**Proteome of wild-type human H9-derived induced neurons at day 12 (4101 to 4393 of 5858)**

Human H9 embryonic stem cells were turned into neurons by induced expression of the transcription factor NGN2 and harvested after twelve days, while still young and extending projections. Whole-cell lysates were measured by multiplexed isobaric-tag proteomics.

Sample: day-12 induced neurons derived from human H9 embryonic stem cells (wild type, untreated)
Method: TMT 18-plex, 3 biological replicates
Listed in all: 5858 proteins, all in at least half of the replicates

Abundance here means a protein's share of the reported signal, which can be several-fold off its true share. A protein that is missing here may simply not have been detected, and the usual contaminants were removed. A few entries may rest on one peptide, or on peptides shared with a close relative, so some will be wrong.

4101. SCAF1 (Splicing factor, arginine/serine-rich 19) [33 ppm]
4102. TBC1D2 (TBC1 domain family member 2A) [33 ppm]
4103. CRELD1 (Protein disulfide isomerase CRELD1) [33 ppm]
4104. TUT4 (Terminal uridylyltransferase 4) [33 ppm]
4105. CACNA1B (Voltage-dependent N-type calcium channel subunit alpha-1B) [33 ppm]
4106. SRSF8 (Serine/arginine-rich splicing factor 8) [33 ppm]
4107. CHN2 (Beta-chimaerin) [33 ppm]
4108. DCAF13 (DDB1- and CUL4-associated factor 13) [33 ppm]
4109. GSPT2 (Eukaryotic peptide chain release factor GTP-binding subunit ERF3B) [33 ppm]
4110. PGK2 (Phosphoglycerate kinase 2) [33 ppm]
4111. RPS14 (Small ribosomal subunit protein uS11) [33 ppm]
4112. MED25 (Mediator of RNA polymerase II transcription subunit 25) [33 ppm]
4113. NID1 (Nidogen-1) [33 ppm]
4114. LSG1 (Large subunit GTPase 1 homolog) [33 ppm]
4115. EPHA4 (Ephrin type-A receptor 4) [33 ppm]
4116. CLUAP1 (Clusterin-associated protein 1) [33 ppm]
4117. RSBN1 (Lysine-specific demethylase 9) [33 ppm]
4118. NEK3 (Serine/threonine-protein kinase Nek3) [33 ppm]
4119. PIK3R2 (Phosphatidylinositol 3-kinase regulatory subunit beta) [33 ppm]
4120. ZNF281 (Zinc finger protein 281) [33 ppm]
4121. MRPL46 (Large ribosomal subunit protein mL46) [33 ppm]
4122. EVL (Ena/VASP-like protein) [33 ppm]
4123. METTL2B (tRNA N(3)-cytidine methyltransferase METTL2B) [33 ppm]
4124. PDE4DIP (Myomegalin) [33 ppm]
4125. MEPCE (7SK snRNA methylphosphate capping enzyme) [33 ppm]
4126. IFT81 (Intraflagellar transport protein 81 homolog) [33 ppm]
4127. NDUFB4 (NADH dehydrogenase [ubiquinone] 1 beta subcomplex subunit 4) [33 ppm]
4128. WDR45 (WD repeat domain phosphoinositide-interacting protein 4) [33 ppm]
4129. MEX3A (RNA-binding protein MEX3A) [33 ppm]
4130. CWC25 (Pre-mRNA-splicing factor CWC25 homolog) [33 ppm]
4131. FUT8 (Alpha-(1,6)-fucosyltransferase) [33 ppm]
4132. TAX1BP3 (Tax1-binding protein 3) [33 ppm]
4133. CUTA (Protein CutA) [33 ppm]
4134. C17orf75 (Protein Njmu-R1) [33 ppm]
4135. TMEM68 (DGAT1/2-independent enzyme synthesizing storage lipids) [33 ppm]
4136. TRMT112 (Multifunctional methyltransferase subunit TRM112-like protein) [32 ppm]
4137. FEM1B (Protein fem-1 homolog B) [32 ppm]
4138. FUCA2 (Plasma alpha-L-fucosidase) [32 ppm]
4139. SRCAP (Helicase SRCAP) [32 ppm]
4140. SDR39U1 (Epimerase family protein SDR39U1) [32 ppm]
4141. PHF20 (PHD finger protein 20) [32 ppm]
4142. GALK1 (Galactokinase) [32 ppm]
4143. ELP3 (Elongator complex protein 3) [32 ppm]
4144. TPM4 (Tropomyosin alpha-4 chain) [32 ppm]
4145. HRAS (GTPase HRas) [32 ppm]
4146. ZFYVE26 (Zinc finger FYVE domain-containing protein 26) [32 ppm]
4147. NRXN1 (Neurexin-1) [32 ppm]
4148. ERBIN (Erbin) [32 ppm]
4149. CTCF (Transcriptional repressor CTCF) [32 ppm]
4150. NSMCE2 (E3 SUMO-protein ligase NSE2) [32 ppm]
4151. CNTN4 (Contactin-4) [32 ppm]
4152. DNAJB5 (DnaJ homolog subfamily B member 5) [32 ppm]
4153. PLEKHA8 (Pleckstrin homology domain-containing family A member 8) [32 ppm]
4154. POLR2J (DNA-directed RNA polymerase II subunit RPB11-a) [32 ppm]
4155. TMEM200A (Transmembrane protein 200A) [32 ppm]
4156. ARMH3 (Armadillo-like helical domain-containing protein 3) [32 ppm]
4157. ZBTB14 (Zinc finger and BTB domain-containing protein 14) [32 ppm]
4158. DCP1B (mRNA-decapping enzyme 1B) [32 ppm]
4159. CHD9 (Chromodomain-helicase-DNA-binding protein 9) [32 ppm]
4160. ANKZF1 (tRNA endonuclease ANKZF1) [32 ppm]
4161. LIMK1 (LIM domain kinase 1) [32 ppm]
4162. PRRT2 (Proline-rich transmembrane protein 2) [32 ppm]
4163. CAND2 (Cullin-associated NEDD8-dissociated protein 2) [32 ppm]
4164. ERAL1 (GTPase Era, mitochondrial) [32 ppm]
4165. AKT1 (RAC-alpha serine/threonine-protein kinase) [32 ppm]
4166. ECSIT (Evolutionarily conserved signaling intermediate in Toll pathway, mitochondrial) [32 ppm]
4167. ULK3 (Serine/threonine-protein kinase ULK3) [32 ppm]
4168. ATP11A (Phospholipid-transporting ATPase IH) [32 ppm]
4169. GON4L (GON-4-like protein) [32 ppm]
4170. EPN1 (Epsin-1) [32 ppm]
4171. KMT2C (Histone-lysine N-methyltransferase 2C) [32 ppm]
4172. FAM117B (Protein FAM117B) [32 ppm]
4173. DCAF6 (DDB1- and CUL4-associated factor 6) [32 ppm]
4174. MVB12B (Multivesicular body subunit 12B) [32 ppm]
4175. METAP2 (Methionine aminopeptidase 2) [32 ppm]
4176. VAMP4 (Vesicle-associated membrane protein 4) [32 ppm]
4177. ARPC5L (Actin-related protein 2/3 complex subunit 5-like protein) [32 ppm]
4178. CCDC170 (Coiled-coil domain-containing protein 170) [32 ppm]
4179. NEDD1 (Protein NEDD1) [32 ppm]
4180. HLA-A (HLA class I histocompatibility antigen, A alpha chain) [32 ppm]
4181. NUDT16 (U8 snoRNA-decapping enzyme) [31 ppm]
4182. LAMTOR2 (Ragulator complex protein LAMTOR2) [31 ppm]
4183. CEP41 (Centrosomal protein of 41 kDa) [31 ppm]
4184. CALB1 (Calbindin) [31 ppm]
4185. TOMM7 (Mitochondrial import receptor subunit TOM7 homolog) [31 ppm]
4186. IGSF8 (Immunoglobulin superfamily member 8) [31 ppm]
4187. ERCC3 (General transcription and DNA repair factor IIH helicase/translocase subunit XPB) [31 ppm]
4188. HEATR5A (HEAT repeat-containing protein 5A) [31 ppm]
4189. LENG8 (Leukocyte receptor cluster member 8) [31 ppm]
4190. RELA (Transcription factor p65) [31 ppm]
4191. VANGL1 (Vang-like protein 1) [31 ppm]
4192. ZFP91 (E3 ubiquitin-protein ligase ZFP91) [31 ppm]
4193. COMMD10 (COMM domain-containing protein 10) [31 ppm]
4194. DNPH1 (5-hydroxymethyl-dUMP N-hydrolase) [31 ppm]
4195. APBB1 (Amyloid beta precursor protein binding family B member 1) [31 ppm]
4196. PIN4 (Peptidyl-prolyl cis-trans isomerase NIMA-interacting 4) [31 ppm]
4197. SPR (Sepiapterin reductase) [31 ppm]
4198. DYNC2LI1 (Cytoplasmic dynein 2 light intermediate chain 1) [31 ppm]
4199. Q6ZSR9 (Uncharacterized protein FLJ45252) [31 ppm]
4200. BSDC1 (BSD domain-containing protein 1) [31 ppm]
4201. DDX54 (ATP-dependent RNA helicase DDX54) [31 ppm]
4202. HELZ (Probable helicase with zinc finger domain) [31 ppm]
4203. PRKAR1A (cAMP-dependent protein kinase type I-alpha regulatory subunit) [31 ppm]
4204. PRDM2 (PR domain zinc finger protein 2) [31 ppm]
4205. ERCC6 (DNA excision repair protein ERCC-6) [31 ppm]
4206. RAP2B (Ras-related protein Rap-2b) [31 ppm]
4207. TTYH2 (Protein tweety homolog 2) [31 ppm]
4208. ACTR1B (Beta-centractin) [31 ppm]
4209. DNMT3B (DNA (cytosine-5)-methyltransferase 3B) [31 ppm]
4210. SEMA6C (Semaphorin-6C) [31 ppm]
4211. NRDE2 (Nuclear exosome regulator NRDE2) [31 ppm]
4212. AP2S1 (AP-2 complex subunit sigma) [31 ppm]
4213. MRM3 (rRNA methyltransferase 3, mitochondrial) [31 ppm]
4214. MAGED1 (Melanoma-associated antigen D1) [31 ppm]
4215. RFC5 (Replication factor C subunit 5) [31 ppm]
4216. ENGASE (Cytosolic endo-beta-N-acetylglucosaminidase) [31 ppm]
4217. DAPK3 (Death-associated protein kinase 3) [31 ppm]
4218. GGA2 (ADP-ribosylation factor-binding protein GGA2) [31 ppm]
4219. RBM19 (Probable RNA-binding protein 19) [31 ppm]
4220. IKBKB (Inhibitor of nuclear factor kappa-B kinase subunit beta) [31 ppm]
4221. TNRC6B (Trinucleotide repeat-containing gene 6B protein) [31 ppm]
4222. RAB39A (Ras-related protein Rab-39A) [31 ppm]
4223. PRDM15 (PR domain zinc finger protein 15) [31 ppm]
4224. EPN2 (Epsin-2) [31 ppm]
4225. YBEY (Endoribonuclease YbeY) [31 ppm]
4226. TXLNG (Gamma-taxilin) [31 ppm]
4227. ATP7A (Copper-transporting ATPase 1) [31 ppm]
4228. PPP4R4 (Serine/threonine-protein phosphatase 4 regulatory subunit 4) [31 ppm]
4229. POGLUT2 (Protein O-glucosyltransferase 2) [31 ppm]
4230. PCDHA4 (Protocadherin alpha-4) [31 ppm]
4231. JUN (Transcription factor Jun) [31 ppm]
4232. GAB1 (GRB2-associated-binding protein 1) [31 ppm]
4233. PEX11B (Peroxisomal membrane protein 11B) [30 ppm]
4234. MME (Neprilysin) [30 ppm]
4235. NDUFS6 (NADH dehydrogenase [ubiquinone] iron-sulfur protein 6, mitochondrial) [30 ppm]
4236. CBFA2T3 (Protein CBFA2T3) [30 ppm]
4237. YY1 (Transcriptional repressor protein YY1) [30 ppm]
4238. GABPA (GA-binding protein alpha chain) [30 ppm]
4239. XRCC4 (DNA repair protein XRCC4) [30 ppm]
4240. TRAPPC5 (Trafficking protein particle complex subunit 5) [30 ppm]
4241. BRD2 (Bromodomain-containing protein 2) [30 ppm]
4242. GEMIN6 (Gem-associated protein 6) [30 ppm]
4243. EDC3 (Enhancer of mRNA-decapping protein 3) [30 ppm]
4244. DNAJC17 (DnaJ homolog subfamily C member 17) [30 ppm]
4245. PIGO (GPI ethanolamine phosphate transferase 3, catalytic subunit) [30 ppm]
4246. RBM42 (RNA-binding protein 42) [30 ppm]
4247. LYST (Lysosomal-trafficking regulator) [30 ppm]
4248. EBF2 (Transcription factor COE2) [30 ppm]
4249. EXOSC6 (Exosome complex component MTR3) [30 ppm]
4250. CHMP7 (Charged multivesicular body protein 7) [30 ppm]
4251. SELENOM (Selenoprotein M) [30 ppm]
4252. KCNQ2 (Potassium voltage-gated channel subfamily KQT member 2) [30 ppm]
4253. MRPL27 (Large ribosomal subunit protein bL27m) [30 ppm]
4254. PPP3CB (Serine/threonine-protein phosphatase 2B catalytic subunit beta isoform) [30 ppm]
4255. RHOC (Rho-related GTP-binding protein RhoC) [30 ppm]
4256. RALGAPB (Ral GTPase-activating protein subunit beta) [30 ppm]
4257. FKBP1A (Peptidyl-prolyl cis-trans isomerase FKBP1A) [30 ppm]
4258. ERGIC3 (Endoplasmic reticulum-Golgi intermediate compartment protein 3) [30 ppm]
4259. MIOS (GATOR2 complex protein MIOS) [30 ppm]
4260. KLHL42 (Kelch-like protein 42) [30 ppm]
4261. USP32 (Ubiquitin carboxyl-terminal hydrolase 32) [30 ppm]
4262. DCPS (m7GpppX diphosphatase) [30 ppm]
4263. KAT6B (Histone acetyltransferase KAT6B) [30 ppm]
4264. DAXX (Death domain-associated protein 6) [30 ppm]
4265. SLC39A10 (Zinc transporter ZIP10) [30 ppm]
4266. FANCI (Fanconi anemia group I protein) [30 ppm]
4267. PHF2 (Lysine-specific demethylase PHF2) [30 ppm]
4268. PROX1 (Prospero homeobox protein 1) [30 ppm]
4269. ARFGEF2 (Brefeldin A-inhibited guanine nucleotide-exchange protein 2) [30 ppm]
4270. RALGAPA2 (Ral GTPase-activating protein subunit alpha-2) [30 ppm]
4271. IFFO2 (Intermediate filament family orphan 2) [30 ppm]
4272. SENP6 (Sentrin-specific protease 6) [30 ppm]
4273. PDZD8 (PDZ domain-containing protein 8) [30 ppm]
4274. HECW1 (E3 ubiquitin-protein ligase HECW1) [30 ppm]
4275. DNAJB6 (DnaJ homolog subfamily B member 6) [30 ppm]
4276. PARD6B (Partitioning defective 6 homolog beta) [30 ppm]
4277. CEP290 (Centrosomal protein of 290 kDa) [30 ppm]
4278. ITGA5 (Integrin alpha-5) [29 ppm]
4279. TNS1 (Tensin-1) [29 ppm]
4280. NME4 (Nucleoside diphosphate kinase, mitochondrial) [29 ppm]
4281. COMMD5 (COMM domain-containing protein 5) [29 ppm]
4282. UTP11 (Probable U3 small nucleolar RNA-associated protein 11) [29 ppm]
4283. CRABP2 (Cellular retinoic acid-binding protein 2) [29 ppm]
4284. TEX264 (Testis-expressed protein 264) [29 ppm]
4285. RPAP1 (RNA polymerase II-associated protein 1) [29 ppm]
4286. TNPO3 (Transportin-3) [29 ppm]
4287. MAB21L1 (Putative nucleotidyltransferase MAB21L1) [29 ppm]
4288. PTDSS2 (Phosphatidylserine synthase 2) [29 ppm]
4289. GALE (UDP-glucose 4-epimerase) [29 ppm]
4290. SDK2 (Protein sidekick-2) [29 ppm]
4291. TRMT61B (tRNA (adenine(58)-N(1))-methyltransferase, mitochondrial) [29 ppm]
4292. THG1L (Probable tRNA(His) guanylyltransferase) [29 ppm]
4293. PSME2 (Proteasome activator complex subunit 2) [29 ppm]
4294. DHX34 (Probable ATP-dependent RNA helicase DHX34) [29 ppm]
4295. PABPC5 (Polyadenylate-binding protein 5) [29 ppm]
4296. GRM2 (Metabotropic glutamate receptor 2) [29 ppm]
4297. GRK5 (G protein-coupled receptor kinase 5) [29 ppm]
4298. CACNA1H (Voltage-dependent T-type calcium channel subunit alpha-1H) [29 ppm]
4299. CNNM2 (Metal transporter CNNM2) [29 ppm]
4300. CENPC (Centromere protein C) [29 ppm]
4301. DHRS7B (Dehydrogenase/reductase SDR family member 7B) [29 ppm]
4302. PALM3 (Paralemmin-3) [29 ppm]
4303. RTF2 (Replication termination factor 2) [29 ppm]
4304. ODC1 (Ornithine decarboxylase) [29 ppm]
4305. TOE1 (Target of EGR1 protein 1) [29 ppm]
4306. COL26A1 (Collagen alpha-1(XXVI) chain) [29 ppm]
4307. SMARCA2 (SWI/SNF-related matrix-associated actin-dependent regulator of chromatin subfamily A member 2) [29 ppm]
4308. UQCRH (Cytochrome b-c1 complex subunit 6, mitochondrial) [29 ppm]
4309. BRPF3 (Bromodomain and PHD finger-containing protein 3) [29 ppm]
4310. MRPS27 (Small ribosomal subunit protein mS27) [29 ppm]
4311. CHCHD2P9 (Putative coiled-coil-helix-coiled-coil-helix domain-containing protein CHCHD2P9, mitochondrial) [29 ppm]
4312. JAM3 (Junctional adhesion molecule C) [29 ppm]
4313. ARHGEF1 (Rho guanine nucleotide exchange factor 1) [29 ppm]
4314. LCLAT1 (Lysocardiolipin acyltransferase 1) [29 ppm]
4315. MEX3D (RNA-binding protein MEX3D) [29 ppm]
4316. DOCK10 (Dedicator of cytokinesis protein 10) [29 ppm]
4317. SRGAP1 (SLIT-ROBO Rho GTPase-activating protein 1) [29 ppm]
4318. TFB2M (Dimethyladenosine transferase 2, mitochondrial) [29 ppm]
4319. NCK2 (Cytoplasmic protein NCK2) [29 ppm]
4320. MTRES1 (Mitochondrial transcription rescue factor 1) [29 ppm]
4321. TRPM4 (Transient receptor potential cation channel subfamily M member 4) [29 ppm]
4322. PDE1C (Dual specificity calcium/calmodulin-dependent 3',5'-cyclic nucleotide phosphodiesterase 1C) [29 ppm]
4323. VPS37B (Vacuolar protein sorting-associated protein 37B) [29 ppm]
4324. SCAF11 (Protein SCAF11) [29 ppm]
4325. RABEPK (Rab9 effector protein with kelch motifs) [29 ppm]
4326. HEBP2 (Heme-binding protein 2) [28 ppm]
4327. CHD5 (Chromodomain-helicase-DNA-binding protein 5) [28 ppm]
4328. MRPL49 (Large ribosomal subunit protein mL49) [28 ppm]
4329. STAT3 (Signal transducer and activator of transcription 3) [28 ppm]
4330. MAPK10 (Mitogen-activated protein kinase 10) [28 ppm]
4331. TELO2 (Telomere length regulation protein TEL2 homolog) [28 ppm]
4332. DNAJC2 (DnaJ homolog subfamily C member 2) [28 ppm]
4333. MTMR2 (Phosphatidylinositol-3,5-bisphosphate 3-phosphatase MTMR2) [28 ppm]
4334. FRA10AC1 (Protein FRA10AC1) [28 ppm]
4335. ZBTB10 (Zinc finger and BTB domain-containing protein 10) [28 ppm]
4336. ATG101 (Autophagy-related protein 101) [28 ppm]
4337. MDGA1 (MAM domain-containing glycosylphosphatidylinositol anchor protein 1) [28 ppm]
4338. RNF14 (E3 ubiquitin-protein ligase RNF14) [28 ppm]
4339. QRSL1 (Glutamyl-tRNA(Gln) amidotransferase subunit A, mitochondrial) [28 ppm]
4340. ZNF195 (Zinc finger protein 195) [28 ppm]
4341. CFAP410 (Cilia- and flagella-associated protein 410) [28 ppm]
4342. EXTL2 (Exostosin-like 2) [28 ppm]
4343. RB1 (Retinoblastoma-associated protein) [28 ppm]
4344. ARHGEF17 (Rho guanine nucleotide exchange factor 17) [28 ppm]
4345. EIF1AD (Probable RNA-binding protein EIF1AD) [28 ppm]
4346. KIAA1217 (Sickle tail protein homolog) [28 ppm]
4347. USP31 (Ubiquitin carboxyl-terminal hydrolase 31) [28 ppm]
4348. TM9SF3 (Transmembrane 9 superfamily member 3) [28 ppm]
4349. EXOC6 (Exocyst complex component 6) [28 ppm]
4350. TGOLN2 (Trans-Golgi network integral membrane protein 2) [28 ppm]
4351. PPFIBP1 (Liprin-beta-1) [28 ppm]
4352. MAEA (E3 ubiquitin-protein transferase MAEA) [28 ppm]
4353. APBA1 (Amyloid-beta A4 precursor protein-binding family A member 1) [28 ppm]
4354. HSPA14 (Heat shock 70 kDa protein 14) [28 ppm]
4355. RPP38 (Ribonuclease P protein subunit p38) [28 ppm]
4356. MRPL20 (Large ribosomal subunit protein bL20m) [28 ppm]
4357. CCS (Copper chaperone for superoxide dismutase) [28 ppm]
4358. NCEH1 (Neutral cholesterol ester hydrolase 1) [28 ppm]
4359. PPAN (Suppressor of SWI4 1 homolog) [28 ppm]
4360. KMT2A (Histone-lysine N-methyltransferase 2A) [28 ppm]
4361. MON2 (Protein MON2 homolog) [28 ppm]
4362. PLOD2 (Procollagen-lysine,2-oxoglutarate 5-dioxygenase 2) [28 ppm]
4363. LOXL2 (Lysyl oxidase homolog 2) [28 ppm]
4364. BRD9 (Bromodomain-containing protein 9) [28 ppm]
4365. EARS2 (Nondiscriminating glutamyl-tRNA synthetase EARS2, mitochondrial) [27 ppm]
4366. ABCB6 (ATP-binding cassette sub-family B member 6) [27 ppm]
4367. SLC26A6 (Solute carrier family 26 member 6) [27 ppm]
4368. LZTS2 (Leucine zipper putative tumor suppressor 2) [27 ppm]
4369. SH2B1 (SH2B adapter protein 1) [27 ppm]
4370. TUBGCP6 (Gamma-tubulin complex component 6) [27 ppm]
4371. SEPTIN10 (Septin-10) [27 ppm]
4372. COMMD3-BMI1 (R4GMX3_HUMAN Protein COMMD3-BMI1) [27 ppm]
4373. MRPL32 (Large ribosomal subunit protein bL32m) [27 ppm]
4374. COG7 (Conserved oligomeric Golgi complex subunit 7) [27 ppm]
4375. SEC13 (Protein SEC13 homolog) [27 ppm]
4376. CHD1L (Chromodomain-helicase-DNA-binding protein 1-like) [27 ppm]
4377. TNKS (Poly [ADP-ribose] polymerase tankyrase-1) [27 ppm]
4378. CLCN6 (H(+)/Cl(-) exchange transporter 6) [27 ppm]
4379. HS1BP3 (HCLS1-binding protein 3) [27 ppm]
4380. DDRGK1 (DDRGK domain-containing protein 1) [27 ppm]
4381. PPP6C (Serine/threonine-protein phosphatase 6 catalytic subunit) [27 ppm]
4382. ANXA4 (Annexin A4) [27 ppm]
4383. GINS3 (DNA replication complex GINS protein PSF3) [27 ppm]
4384. ALG13 (UDP-N-acetylglucosamine transferase subunit ALG13) [27 ppm]
4385. SULF2 (Extracellular sulfatase Sulf-2) [27 ppm]
4386. PSMG3 (Proteasome assembly chaperone 3) [27 ppm]
4387. UBN2 (Ubinuclein-2) [27 ppm]
4388. GFUS (GDP-L-fucose synthase) [27 ppm]
4389. TPST1 (Protein-tyrosine sulfotransferase 1) [27 ppm]
4390. C5orf24 (UPF0461 protein C5orf24) [27 ppm]
4391. MGST2 (Microsomal glutathione S-transferase 2) [27 ppm]
4392. CALD1 (Caldesmon) [27 ppm]
4393. LCMT2 (tRNA wybutosine-synthesizing protein 4) [27 ppm]